Title: Escherichia coli Acidic protein MsyB (msyB)

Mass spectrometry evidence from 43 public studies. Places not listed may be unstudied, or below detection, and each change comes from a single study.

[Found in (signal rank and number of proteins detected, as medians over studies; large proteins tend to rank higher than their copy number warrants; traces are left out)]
cultured cells (Escherichia coli with Escherichia phage hildybeyeler) [#180 of 2400 (1 study)]
biofilm [#460 of 2100 (2 studies, 220 to 710)]
cultured cells [#710 of 1900 (35 studies, middle half 450 to 870)]
adhered cells [#540 of 1000 (1 study)]
cultured cells (Escherichia coli with Eggerthella lenta) [#800 of 1300 (1 study)]
cultured cells (Escherichia coli with Escherichia virus T7) [#1900 of 2700 (1 study)]

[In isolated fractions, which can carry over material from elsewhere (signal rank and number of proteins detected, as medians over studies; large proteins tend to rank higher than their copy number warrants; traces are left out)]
cultured cells, insoluble fraction [#550 of 2200 (1 study)]
cultured cells, soluble high molecular weight fraction [#530 of 1800 (1 study)]

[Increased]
Escherichia coli K-12 DH5α cells grown in M9LB medium | early stationary phase vs exponential phase | 1.6-fold (n=3)
OOPS interphase (protein-RNA adducts) from UV-cross-linked Escherichia coli K-12 DH5α cells grown in M9LB medium | early stationary phase vs exponential phase | 1.5-fold (n=3)
Escherichia coli BW25113 cells grown anaerobically in LB with nitrate | mnmA deletion vs wild type | 1.6-fold (n=3)

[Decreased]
Escherichia coli K-12 MG1655 cells grown in Gutnick minimal medium and nitrogen-starved for 24 h | hfq deletion vs wild type | 3.7-fold (n=3)
engineered formatotrophic Escherichia coli K4 strains carrying the mevalonate pathway plasmid | evolved K4Me1 vs K4e parental strain, during mevalonate production | 4-fold (n=4)
engineered formatotrophic Escherichia coli K4 strains carrying the mevalonate pathway plasmid | evolved K4Me2 vs K4e parental strain, during mevalonate production | 21-fold (n=4)
Escherichia coli cells grown in M9 minimal medium | glucose plus casamino acids vs glucose only, strain LY177 | 2.2-fold (n=3)

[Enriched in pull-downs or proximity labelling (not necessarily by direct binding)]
anti-FLAG pull-downs from formaldehyde-crosslinked Escherichia coli MG1655 cultures | RpoC-3xFLAG pull-down vs no-FLAG control pull-down | 14-fold (n=3)